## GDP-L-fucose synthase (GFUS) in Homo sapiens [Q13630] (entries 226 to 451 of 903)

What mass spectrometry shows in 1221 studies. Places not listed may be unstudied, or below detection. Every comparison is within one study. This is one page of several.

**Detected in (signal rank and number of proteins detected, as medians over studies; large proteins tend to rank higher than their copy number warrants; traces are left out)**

• NUGC cells  no. 880 of 2200 (1 study)
• A549 cells (Homo sapiens with Influenza A virus)  no. 1600 of 7100 (4 studies, 1300 to 5700)
• SK-BR-3 cells  no. 1400 of 5600 (3 studies, 1400 to 3200)
• HaCaT cells  no. 1400 of 5800 (5 studies, 1200 to 1900)
• pancreatic islets  no. 1300 of 4700 (3 studies, 800 to 1500)
• 22Rv1 cells  no. 1300 of 5100 (8 studies, middle half 1200 to 1500)
• sweat  no. 560 of 920 (2 studies, 550 to 580)
• lymph node  no. 840 of 2000 (1 study)
• OCI cells  no. 1000 of 2900 (1 study)
• enteroids  no. 1500 of 6300 (1 study)
• mesenchymal stem cells  no. 1500 of 6300 (3 studies, 1400 to 2600)
• nasal epithelium ALI culture (Homo sapiens with Severe acute respiratory syndrome coronavirus 2)  no. 1200 of 4300 (1 study)
• A673 cells  no. 1400 of 5900 (2 studies, 1300 to 1600)
• iPSC-derived neurons  no. 1600 of 6900 (5 studies, 1400 to 2700)
• peripheral blood leukocytes  no. 1200 of 4100 (1 study)
• subcutaneous adipose tissue  no. 1000 of 3100 (4 studies, 940 to 1100)
• HepAD38 cells  no. 1200 of 4400 (1 study)
• CHP-212 cells  no. 820 of 1900 (1 study)
• Panc-1 cells  no. 1400 of 5300 (7 studies, 1100 to 2000)
• carotid atherosclerotic plaque  no. 1300 of 4400 (1 study)
• aortic endothelial cells  no. 1500 of 6100 (2 studies, 1300 to 1700)
• bronchial epithelial cells (Homo sapiens with Severe acute respiratory syndrome-related coronavirus)  no. 1400 of 5400 (1 study)
• brain endothelial cells  no. 1700 of 8500 (1 study)
• DAOY cells  no. 1500 of 5900 (2 studies, 1200 to 1700)
• GSC456 glioblastoma stem cells  no. 1600 of 7000 (1 study)
• epidermis  no. 910 of 2300 (3 studies, 340 to 950)
• aortic valve  no. 1200 of 3800 (1 study)
• lung tumor  no. 1300 of 4700 (5 studies, 860 to 1900)
• Hs 766T cells  no. 940 of 2400 (2 studies, 790 to 1100)
• SKOV3-IP1 cells  no. 1500 of 6300 (1 study)
• saliva  no. 610 of 1000 (2 studies, 400 to 820)
• bronchial epithelial cells (Homo sapiens with Severe acute respiratory syndrome coronavirus 2)  no. 1400 of 5400 (1 study)
• BEAS-2B cells  no. 1400 of 5100 (2 studies, 1200 to 1600)
• coronary artery smooth muscle cells  no. 1200 of 3600 (2 studies, 1000 to 1300)
• SaOS-2 cells  no. 1600 of 7000 (1 study)
• THP-1 macrophages  no. 1400 of 4900 (7 studies, 910 to 2500)
• THP-1 cells  no. 1300 of 4800 (14 studies, middle half 1000 to 1600)
• gastric cancer cell lines  no. 1700 of 7500 (1 study)
• DU145 cells  no. 1500 of 6200 (2 studies)
• intestinal organoid monolayers (Homo sapiens with microbial community)  no. 1600 of 6300 (1 study)
• cultured cancer cells  no. 1800 of 8300 (1 study)
• NCI-H23 cells  no. 1500 of 5400 (2 studies, 1100 to 1800)
• hepatocytes  no. 1200 of 3500 (7 studies, 940 to 2500)
• Ewing sarcoma xenograft tumors (Homo sapiens with Mus musculus)  no. 1500 of 5600 (1 study)
• bone marrow stromal cells  no. 1000 of 2800 (2 studies, 1000 to 1100)
• placenta  no. 880 of 2000 (2 studies, 870 to 900)
• HepG2 cells  no. 1600 of 6200 (19 studies, middle half 1300 to 2000)
• urothelial cells (Homo sapiens with BK polyomavirus)  no. 1700 of 7500 (1 study)
• ARPE-19 cells  no. 1600 of 6600 (2 studies, 950 to 2300)
• NCI-H1975 cells  no. 1500 of 5500 (2 studies, 1400 to 1500)
• urothelial cells  no. 1700 of 7500 (1 study)
• pluripotent stem cells  no. 1500 of 5600 (1 study)
• PL45 cells  no. 1000 of 2500 (1 study)
• RPTEC/TERT1 cells  no. 1200 of 3300 (2 studies, 1000 to 1300)
• HPAF-II cells  no. 1000 of 2700 (3 studies, 680 to 1700)
• tonsil  no. 1200 of 3600 (2 studies, 1100 to 1300)
• duodenum  no. 780 of 1500 (1 study)
• blood neutrophils  no. 1300 of 3800 (9 studies, middle half 1100 to 1500)
• iPSC-derived endothelial cells  no. 1700 of 6700 (1 study)
• gingiva  no. 770 of 1400 (1 study)
• pancreatic neuroendocrine neoplasm  no. 1700 of 7000 (1 study)
• PC-3 and PC-3M cells  no. 1000 of 2600 (1 study)
• skin fibroblasts  no. 1300 of 4100 (9 studies, middle half 870 to 1700)
• renal proximal tubular epithelial cells  no. 1800 of 7500 (1 study)
• kidney endothelial cells  no. 1900 of 8500 (1 study)
• astrocytes  no. 1200 of 3200 (2 studies, 1000 to 1300)
• BT40 cells  no. 1400 of 4600 (1 study)
• BT-549 cells  no. 1600 of 5900 (4 studies, 910 to 2500)
• iPSC-derived microglia  no. 1700 of 6500 (3 studies, 1400 to 2300)
• HCT116 cells  no. 1500 of 5400 (32 studies, middle half 1200 to 1800)
• small airway  no. 1100 of 2600 (1 study)
• hepatocyte spheroids  no. 1200 of 3200 (3 studies, 1000 to 1400)
• K562 cells  no. 1600 of 5800 (21 studies, middle half 1400 to 1800)
• MM.1S cells  no. 1600 of 5600 (8 studies, middle half 1300 to 2600)
• tumor  no. 1700 of 6200 (1 study)
• skin dermal-epidermal junction  no. 640 of 920 (1 study)
• THP-1 cells (Homo sapiens with Semliki Forest virus)  no. 1500 of 4900 (1 study)
• HMy2.C1R cells  no. 1900 of 7700 (1 study)
• renal proximal tubular epithelial cells (Homo sapiens with BK polyomavirus)  no. 1800 of 7500 (1 study)
• A-498 cells  no. 1600 of 5300 (2 studies, 910 to 2200)
• SH-SY5Y cells  no. 1800 of 7500 (13 studies, middle half 1700 to 2200)
• embryonic stem cells  no. 1800 of 7200 (5 studies, 1300 to 2700)
• skeletal muscle myotubes  no. 1300 of 3600 (1 study)
• neutrophils  no. 1200 of 3100 (4 studies, 900 to 1900)
• CD4+CCR6+ T cells  no. 1500 of 5000 (1 study)
• Calu-3 cells  no. 1800 of 7400 (2 studies, 560 to 3100)
• NCI-H292 cells  no. 960 of 2000 (1 study)
• hCMEC/D3 cells  no. 1600 of 5500 (2 studies, 1400 to 1700)
• 786-O cells  no. 740 of 1200 (2 studies, 78 to 1400)
• HFFF-TERT fibroblasts (Homo sapiens with Human betaherpesvirus 5)  no. 1800 of 7000 (2 studies, 1700 to 1900)
• sonicate fluid  no. 930 of 1900 (2 studies, 420 to 1400)
• distal colon  no. 860 of 1600 (1 study)
• SCC61 cells  no. 1200 of 3300 (1 study)
• bone marrow mesenchymal progenitor cells  no. 1300 of 3500 (1 study)
• kidney tubulointerstitium  no. 1800 of 6800 (1 study)
• HPNE cells  no. 1500 of 4900 (1 study)
• dentate gyrus  no. 1500 of 4900 (1 study)
• A549 cells (Homo sapiens with Influenza B virus)  no. 1600 of 5300 (1 study)
• kidney  no. 1300 of 3600 (6 studies, 900 to 1600)
• CD3+ T cells  no. 1200 of 3100 (1 study)
• epithelium overlying fibroblastic foci  no. 1100 of 2500 (1 study)
• MEL202 R625G-DEG cells  no. 1900 of 7900 (1 study)
• SW620 cells  no. 1800 of 6700 (4 studies, 1400 to 2900)
• metastatic tumor  no. 1000 of 2100 (1 study)
• HaCaT cells (Homo sapiens with Human alphaherpesvirus 1)  no. 1700 of 5800 (1 study)
• CA1 region of hippocampus  no. 1600 of 5300 (1 study)
• low-grade serous ovarian cancer cells  no. 1300 of 3400 (1 study)
• IMR-90 cells  no. 1900 of 7500 (1 study)
• pancreatic cancer cell lines  no. 1300 of 3500 (1 study)
• glioma stem cells  no. 1900 of 7000 (3 studies, 1100 to 2200)
• gastric tumor tissue immune cells  no. 890 of 1600 (1 study)
• skin-derived mast cells  no. 1400 of 4100 (1 study)
• BE(2)-C cells  no. 1900 of 7400 (1 study)
• NB1 cells  no. 2000 of 8300 (2 studies, 1100 to 2900)
• cerebral cortex  no. 1700 of 5500 (4 studies, 1200 to 3200)
• ChiPS4 cells  no. 1400 of 3900 (1 study)
• cartilage chondrocytes  no. 1200 of 3100 (1 study)
• A549 cells  no. 1800 of 6300 (27 studies, middle half 1400 to 2100)
• limbal epithelial stem cells  no. 1400 of 4100 (1 study)
• thoracic aorta  no. 1800 of 6800 (1 study)
• AML blasts  no. 1700 of 5800 (2 studies, 970 to 2400)
• Ramos cells  no. 1700 of 5500 (4 studies, 1300 to 3200)
• teratoma  no. 1300 of 3400 (1 study)
• CaOV3 cells  no. 1600 of 5000 (1 study)
• regulatory T cells  no. 1200 of 3100 (1 study)
• bronchial epithelial cells  no. 1400 of 3700 (3 studies, 1100 to 1400)
• JSQ-3 cells  no. 1300 of 3300 (1 study)
• H1792 cells  no. 1200 of 2900 (1 study)
• anterior lens capsule  no. 1700 of 5500 (1 study)
• fibroblasts  no. 1900 of 6800 (5 studies, 850 to 5100)
• AC16 cells  no. 1800 of 6500 (2 studies, 1800 to 1900)
• DLD-1 cells  no. 1500 of 4200 (8 studies, middle half 1400 to 1600)
• HPAC cells  no. 1100 of 2400 (3 studies, 870 to 1100)
• JHOC-5 cells  no. 1900 of 6900 (2 studies, 1200 to 2600)
• U937 cells  no. 1700 of 5400 (6 studies, 1000 to 3500)
• RT-112 cells  no. 1200 of 2600 (2 studies, 780 to 1600)
• proximal colon  no. 910 of 1600 (1 study)
• A431/CCKBR cells  no. 1400 of 3500 (1 study)
• LX-2 cells  no. 2000 of 7300 (2 studies, 1900 to 2100)
• NT2 cells  no. 1800 of 6100 (2 studies, 1400 to 2200)
• Caki-1 cells  no. 1200 of 2800 (2 studies, 860 to 1600)
• esophageal epithelium  no. 1200 of 2500 (1 study)
• HEK293 Flp-In cells  no. 2100 of 8400 (1 study)
• Capan-2 cells  no. 1100 of 2400 (3 studies, 890 to 1200)
• 92-1 cells  no. 1300 of 2900 (1 study)
• spleen  no. 1300 of 3200 (1 study)
• endothelial cells  no. 1500 of 4300 (1 study)
• induced regulatory T cells  no. 1400 of 3500 (1 study)
• BxPC-3 cells  no. 1400 of 3300 (3 studies, 1300 to 1400)
• femoral artery  no. 1400 of 3600 (1 study)
• terminal ileum  no. 920 of 1500 (1 study)
• SUM159PT cells  no. 1800 of 5600 (5 studies, 1700 to 2700)
• bone marrow  no. 1500 of 3800 (2 studies, 990 to 1900)
• MDA-MB-231 cells  no. 1600 of 4800 (32 studies, middle half 1300 to 2100)
• OCI-AML2 cells  no. 1700 of 5200 (2 studies, 1300 to 2100)
• SK-OV-3 cells  no. 1600 of 4400 (4 studies, 1400 to 1800)
• pancreatic duct-like organoids  no. 1500 of 4200 (1 study)
• dermal fibroblasts  no. 1700 of 5300 (10 studies, middle half 1600 to 1800)
• iPSC-derived cardiomyocyte differentiation culture  no. 1600 of 4400 (1 study)
• pancreatic tumor stroma  no. 1000 of 1900 (1 study)
• PNT1A cells  no. 1700 of 5300 (1 study)
• midbrain organoids  no. 1600 of 4400 (2 studies, 1500 to 1600)
• MDA-MB-231-LM2 cells  no. 1800 of 5600 (1 study)
• OPM-2 cells  no. 2100 of 8100 (1 study)
• CFPAC-1 cells  no. 1100 of 2200 (2 studies, 980 to 1300)
• CD8+ T cells  no. 1200 of 2600 (3 studies, 650 to 1400)
• low-density neutrophils  no. 1400 of 3200 (1 study)
• MDA-MB-468 cells  no. 1800 of 5600 (5 studies, 1400 to 2000)
• HFF-1 cells  no. 1600 of 4700 (4 studies, 1300 to 2000)
• bone marrow mesenchymal stromal cells  no. 1700 of 4800 (2 studies, 1600 to 1800)
• MUTZ-3 cells  no. 1600 of 4200 (1 study)
• prostate tumor xenograft  no. 940 of 1500 (1 study)
• SNU-C5 cells (Homo sapiens with Escherichia coli)  no. 2300 of 9100 (1 study)
• KM12 cells  no. 1800 of 5500 (2 studies, 870 to 2700)
• iPSC-derived cardiomyocytes  no. 1900 of 6000 (7 studies, 1400 to 3000)
• meninges  no. 1300 of 2800 (2 studies, 1100 to 1500)
• Huh-7 Lunet cells  no. 1300 of 2700 (1 study)
• seminal vesicle  no. 1000 of 1800 (1 study)
• aortic smooth muscle cells  no. 1800 of 5300 (1 study)
• myoblasts  no. 1400 of 3400 (1 study)
• microglia  no. 2100 of 7200 (1 study)
• SKM-1 cells  no. 1900 of 6000 (1 study)
• iPS cells  no. 2100 of 7100 (2 studies, 2000 to 2100)
• MRC-5 cells  no. 1700 of 4700 (2 studies, 1400 to 1900)
• iPSC-derived astrocytes  no. 2000 of 6800 (4 studies, 1000 to 4700)
• frontal lobe  no. 1300 of 3000 (1 study)
• stem cell-derived cardiomyocyte aggregates  no. 1600 of 4000 (1 study)
• colon submucosa/wall  no. 1400 of 3000 (1 study)
• KBM-7 cells  no. 2200 of 7500 (1 study)
• conventional CD4+ T cells  no. 1400 of 3000 (1 study)
• bone marrow mesenchymal stem cells  no. 1600 of 4000 (3 studies, 860 to 2200)
• colon organoids  no. 1400 of 3300 (3 studies, 510 to 2000)
• LOUCY cells  no. 1500 of 3600 (1 study)
• lung airway cells  no. 960 of 1500 (1 study)
• synovial fibroblasts  no. 1900 of 6000 (1 study)
• cervical squamous cell carcinoma cells  no. 2000 of 6300 (1 study)
• MO3.13 cells  no. 1200 of 2400 (2 studies, 740 to 1700)
• adrenal gland  no. 2100 of 6900 (2 studies, 890 to 3300)
• MKN cells  no. 1200 of 2200 (1 study)
• N/TERT keratinocytes  no. 1700 of 4700 (1 study)
• cerebral organoids  no. 1900 of 5700 (8 studies, middle half 1500 to 2300)
• osteoblasts  no. 2100 of 7100 (1 study)
• sputum  no. 1200 of 2200 (2 studies, 860 to 1500)
• KG-1a cells  no. 1900 of 6000 (1 study)
• fibroblasts (Homo sapiens with human cytomegalovirus)  no. 2000 of 6600 (1 study)
• JeKo-1 cells  no. 1900 of 5500 (1 study)
• A1847 cells  no. 1700 of 4400 (1 study)
• dental pulp stem cells  no. 1700 of 4400 (1 study)
• neural progenitor cells  no. 2200 of 7300 (3 studies, 1800 to 4100)
• umbilical cord blood  no. 1200 of 2200 (1 study)
• intestinal epithelial cell monolayers  no. 1900 of 5500 (1 study)
• RC-K8 cells  no. 2200 of 7800 (1 study)
• OE33 cells  no. 1700 of 4600 (2 studies, 1600 to 1900)
• perirhinal cortex  no. 1800 of 4900 (1 study)
• ABC-1 cells  no. 1500 of 3300 (1 study)
• gastric tumor stroma  no. 1000 of 1500 (1 study)
• triple-negative breast cancer cells  no. 1200 of 2300 (1 study)
• gingival fibroblasts (Homo sapiens with Human alphaherpesvirus 1)  no. 1800 of 5200 (1 study)
• thyroid  no. 1100 of 1900 (1 study)
• neural stem cells  no. 2300 of 8400 (2 studies, 1800 to 2800)
• SNU-C5 cells  no. 2300 of 8000 (1 study)
• OCI-AML5 cells  no. 2000 of 5900 (1 study)
• Hs 578T cells  no. 1900 of 5600 (2 studies, 1200 to 2700)
• CHLA-266 cells  no. 1300 of 2700 (1 study)
• MRC-5 cells (Homo sapiens with Simian adenovirus Y25 with Severe acute respiratory syndrome coronavirus 2)  no. 2000 of 5900 (1 study)
• JJN-3 cells  no. 2400 of 8400 (1 study)